Title: CLASP1 CLIP-associating protein 1, Cavia porcellus

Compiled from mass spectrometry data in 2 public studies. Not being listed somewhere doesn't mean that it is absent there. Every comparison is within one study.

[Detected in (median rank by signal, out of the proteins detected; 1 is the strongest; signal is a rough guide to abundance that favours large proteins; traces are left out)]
- retina: rank 1100 of 6600 (1 study)
- choroid: rank 2600 of 6700 (1 study)
- sclera: rank 2700 of 6100 (1 study)

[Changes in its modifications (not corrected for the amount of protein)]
- S1129 phosphorylation (XP_023416856.1): aortic constriction plus isoproterenol heart failure vs sham control [left ventricle free wall of guinea pig hearts]: 1.6× lower (n=4)
- S559 phosphorylation (XP_023416856.1): aortic constriction plus isoproterenol heart failure vs sham control [left ventricle free wall of guinea pig hearts]: 2× lower (n=4)
- S594 phosphorylation (XP_023416856.1): aortic constriction plus isoproterenol heart failure vs sham control [left ventricle free wall of guinea pig hearts]: 1.3× lower (n=4)